Rasal3, RAS protein activator like 3 in Rattus norvegicus

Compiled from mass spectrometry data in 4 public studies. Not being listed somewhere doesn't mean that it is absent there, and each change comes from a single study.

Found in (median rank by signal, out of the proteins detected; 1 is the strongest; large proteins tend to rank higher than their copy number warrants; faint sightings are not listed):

* thymus: no. 1500 of 3800 (1 study)
* NR8383 cells: no. 3900 of 6000 (1 study)

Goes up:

* hippocampus of 8.5-month-old male rats | NHE6 knockout vs wild type | 1.5× (n=7)

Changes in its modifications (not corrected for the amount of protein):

* S230 phosphorylation (D3ZWW3): kidney of Wistar rats | cyclosporine A (3 days) vs saline vehicle | 1.6× higher (n=4)